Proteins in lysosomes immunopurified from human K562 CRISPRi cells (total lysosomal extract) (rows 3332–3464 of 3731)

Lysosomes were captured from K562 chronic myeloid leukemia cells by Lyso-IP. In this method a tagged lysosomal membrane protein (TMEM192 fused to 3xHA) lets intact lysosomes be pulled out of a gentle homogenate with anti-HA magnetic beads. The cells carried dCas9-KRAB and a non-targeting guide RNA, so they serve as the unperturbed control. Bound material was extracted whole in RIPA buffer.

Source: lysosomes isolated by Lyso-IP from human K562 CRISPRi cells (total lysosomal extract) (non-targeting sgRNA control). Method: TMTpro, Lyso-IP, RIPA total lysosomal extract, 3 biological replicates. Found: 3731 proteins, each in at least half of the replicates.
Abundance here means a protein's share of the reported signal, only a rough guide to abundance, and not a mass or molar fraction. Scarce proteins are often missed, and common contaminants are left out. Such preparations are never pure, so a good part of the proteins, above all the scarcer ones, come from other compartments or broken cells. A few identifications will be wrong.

Nuclear pore complex protein Nup50 (NUP50)  8.7 ppm
Transmembrane protein 98 (TMEM98)  8.7 ppm
Ras-related protein Rab-6D (RAB6D)  8.7 ppm
DNA (cytosine-5)-methyltransferase 1 (DNMT1)  8.7 ppm
SUMO-conjugating enzyme UBC9 (UBE2I)  8.7 ppm
Volume-regulated anion channel subunit LRRC8B (LRRC8B)  8.7 ppm
Protein SCO2 homolog, mitochondrial (SCO2)  8.6 ppm
Glycoprotein endo-alpha-1,2-mannosidase (MANEA)  8.6 ppm
Ubiquilin-1 (UBQLN1)  8.6 ppm
Thioredoxin domain-containing protein 9 (TXNDC9)  8.6 ppm
Protein tweety homolog 3 (TTYH3)  8.6 ppm
rRNA methyltransferase 1, mitochondrial (MRM1)  8.6 ppm
ADP-ribosylation factor-like protein 5B (ARL5B)  8.6 ppm
Aspartyl aminopeptidase (DNPEP)  8.6 ppm
Man(5)GlcNAc(2)-PP-dolichol translocation protein RFT1 (RFT1)  8.6 ppm
Glycogen synthase kinase-3 beta (GSK3B)  8.6 ppm
Reticulocalbin-1 (RCN1)  8.5 ppm
Receptor expression-enhancing protein 6 (REEP6)  8.5 ppm
ADP-ribosylation factor-binding protein GGA3 (GGA3)  8.5 ppm
Sorcin (SRI)  8.5 ppm
Sprouty-related, EVH1 domain-containing protein 1 (SPRED1)  8.4 ppm
SR-related and CTD-associated factor 4 (SCAF4)  8.4 ppm
EH domain-containing protein 4 (EHD4)  8.4 ppm
Coiled-coil domain-containing protein 6 (CCDC6)  8.4 ppm
Guanine nucleotide-binding protein subunit beta-like protein 1 (GNB1L)  8.4 ppm
Phospholipid transfer protein C2CD2L (C2CD2L)  8.4 ppm
Agrin (AGRN)  8.3 ppm
DNA polymerase subunit gamma-1 (POLG)  8.2 ppm
Coiled-coil domain-containing protein 22 (CCDC22)  8.2 ppm
Serine/threonine-protein phosphatase 2B catalytic subunit beta isoform (PPP3CB)  8.1 ppm
U6 snRNA-associated Sm-like protein LSm1 (LSM1)  8.1 ppm
Alpha-actinin-2 (ACTN2)  8.1 ppm
Ubiquitin carboxyl-terminal hydrolase 20 (USP20)  8.1 ppm
UPF0449 protein C19orf25 (C19orf25)  8.1 ppm
G protein-regulated inducer of neurite outgrowth 1 (GPRIN1)  8 ppm
Centromere protein H (CENPH)  8 ppm
Dematin (DMTN)  8 ppm
Uncharacterized protein FAM241A (FAM241A)  8 ppm
Microsomal glutathione S-transferase 2 (MGST2)  8 ppm
Pleckstrin homology domain-containing family B member 2 (PLEKHB2)  8 ppm
Transmembrane protein 44 (TMEM44)  8 ppm
Protein KHNYN (KHNYN)  7.9 ppm
Arf-GAP with Rho-GAP domain, ANK repeat and PH domain-containing protein 1 (ARAP1)  7.9 ppm
Fibroblast growth factor receptor 3 (FGFR3)  7.9 ppm
TELO2-interacting protein 1 homolog (TTI1)  7.8 ppm
3-keto-steroid reductase/17-beta-hydroxysteroid dehydrogenase 7 (HSD17B7)  7.8 ppm
DNA-directed RNA polymerase I subunit RPA2 (POLR1B)  7.8 ppm
Ubiquitin carboxyl-terminal hydrolase 12 (USP12)  7.7 ppm
Zinc finger protein 787 (ZNF787)  7.7 ppm
Gametocyte-specific factor 1 (GTSF1)  7.7 ppm
Unconventional myosin-IXb (MYO9B)  7.6 ppm
Cleavage and polyadenylation specificity factor subunit 7 (CPSF7)  7.6 ppm
Beta-galactosidase-1-like protein 2 (GLB1L2)  7.6 ppm
Calcium/manganese antiporter SLC30A10 (SLC30A10)  7.6 ppm
Pyruvate dehydrogenase phosphatase regulatory subunit, mitochondrial (PDPR)  7.6 ppm
Transmembrane emp24 domain-containing protein 3 (TMED3)  7.5 ppm
Uncharacterized protein C1orf198 (C1orf198)  7.5 ppm
Reelin (RELN)  7.5 ppm
Ubiquitin-conjugating enzyme E2 A (UBE2A)  7.5 ppm
Leukocyte antigen CD37 (CD37)  7.4 ppm
Adapter molecule crk (CRK)  7.4 ppm
RNA-binding protein FUS (FUS)  7.4 ppm
Aldo-keto reductase family 1 member C1 (AKR1C1)  7.4 ppm
Microtubule-associated protein RP/EB family member 3 (MAPRE3)  7.4 ppm
Alpha-N-acetylgalactosaminide alpha-2,6-sialyltransferase 1 (ST6GALNAC1)  7.3 ppm
Semaphorin-7A (SEMA7A)  7.3 ppm
Serpin B9 (SERPINB9)  7.3 ppm
Helicase MOV-10 (MOV10)  7.2 ppm
L-aminoadipate-semialdehyde dehydrogenase-phosphopantetheinyl transferase (AASDHPPT)  7.2 ppm
NHS-like protein 3 (NHSL3)  7.2 ppm
Long-chain fatty acid transport protein 4 (SLC27A4)  7.2 ppm
Phospholipid transfer protein (PLTP)  7.2 ppm
Carbonyl reductase [NADPH] 3 (CBR3)  7.2 ppm
Beta-adrenergic receptor kinase 1 (GRK2)  7.2 ppm
Heme A synthase COX15 (COX15)  7.2 ppm
Nucleosome-remodeling factor subunit BPTF (BPTF)  7.2 ppm
Tartrate-resistant acid phosphatase type 5 (ACP5)  7 ppm
Inositol hexakisphosphate kinase 1 (IP6K1)  7 ppm
Cytokine-like nuclear factor N-PAC (GLYR1)  7 ppm
AMP deaminase 2 (AMPD2)  7 ppm
Propionyl-CoA carboxylase alpha chain, mitochondrial (PCCA)  7 ppm
NAD(P)H dehydrogenase [quinone] 1 (NQO1)  7 ppm
ATP synthase F(1) complex subunit epsilon, mitochondrial (ATP5F1E)  7 ppm
Intermembrane lipid transfer protein VPS13D (VPS13D)  6.9 ppm
ER lumen protein-retaining receptor 3 (KDELR3)  6.9 ppm
Sterol O-acyltransferase 1 (SOAT1)  6.9 ppm
Copine-1 (CPNE1)  6.9 ppm
ER degradation-enhancing alpha-mannosidase-like protein 3 (EDEM3)  6.9 ppm
Cystine/glutamate transporter (SLC7A11)  6.8 ppm
Lipoprotein lipase (LPL)  6.8 ppm
Cytosolic iron-sulfur assembly component 2B (CIAO2B)  6.8 ppm
Protein CIP2A (CIP2A)  6.8 ppm
Protein HGH1 homolog (HGH1)  6.7 ppm
Transmembrane protein 41B (TMEM41B)  6.7 ppm
Beta-1,4-galactosyltransferase 7 (B4GALT7)  6.7 ppm
Centriole and centriolar satellite protein OFD1 (OFD1)  6.7 ppm
Ras-related protein Rab-4B (RAB4B)  6.7 ppm
Post-GPI attachment to proteins factor 6 (PGAP6)  6.7 ppm
Glucose-induced degradation protein 8 homolog (GID8)  6.7 ppm
Sarcolemmal membrane-associated protein (SLMAP)  6.6 ppm
Melanoma-associated antigen D2 (MAGED2)  6.6 ppm
THO complex subunit 2 (THOC2)  6.6 ppm
Transmembrane protein 222 (TMEM222)  6.6 ppm
Box C/D snoRNA protein 1 (ZNHIT6)  6.5 ppm
WW domain binding protein 1-like (WBP1L)  6.5 ppm
Cytoplasmic aconitate hydratase (ACO1)  6.5 ppm
COMM domain-containing protein 2 (COMMD2)  6.4 ppm
Sodium-coupled neutral amino acid transporter 7 (SLC38A7)  6.4 ppm
Phosphatidylinositol 5-phosphate 4-kinase type-2 alpha (PIP4K2A)  6.4 ppm
Gigaxonin (GAN)  6.4 ppm
Cell surface hyaluronidase CEMIP2 (CEMIP2)  6.2 ppm
E3 ubiquitin-protein ligase RNF126 (RNF126)  6.2 ppm
Thiamine transporter 1 (SLC19A2)  6.2 ppm
Importin subunit alpha-7 (KPNA6)  6.1 ppm
NF-kappa-B essential modulator (IKBKG)  6.1 ppm
Putative small nuclear ribonucleoprotein G-like protein 15 (SNRPGP15)  6.1 ppm
TRAF-type zinc finger domain-containing protein 1 (TRAFD1)  6.1 ppm
Huntingtin-interacting protein K (HYPK)  6.1 ppm
Beta-centractin (ACTR1B)  6.1 ppm
Charged multivesicular body protein 1a (CHMP1A)  6.1 ppm
Ectonucleoside triphosphate diphosphohydrolase 4 (ENTPD4)  6.1 ppm
Cytoplasmic tRNA 2-thiolation protein 2 (CTU2)  6 ppm
V-type proton ATPase 16 kDa proteolipid subunit c (ATP6V0C)  6 ppm
GDP-fucose protein O-fucosyltransferase 2 (POFUT2)  6 ppm
Striatin-3 (STRN3)  6 ppm
Ubiquitin carboxyl-terminal hydrolase 19 (USP19)  6 ppm
Phosphatidylglycerophosphatase and protein-tyrosine phosphatase 1 (PTPMT1)  6 ppm
Carnitine O-palmitoyltransferase 1, liver isoform (CPT1A)  5.9 ppm
GPI-anchor transamidase component PIGU (PIGU)  5.9 ppm
Hexokinase-3 (HK3)  5.9 ppm
Gelsolin (GSN)  5.9 ppm
Adenylate cyclase type 3 (ADCY3)  5.9 ppm
BRCA1-A complex subunit RAP80 (UIMC1)  5.8 ppm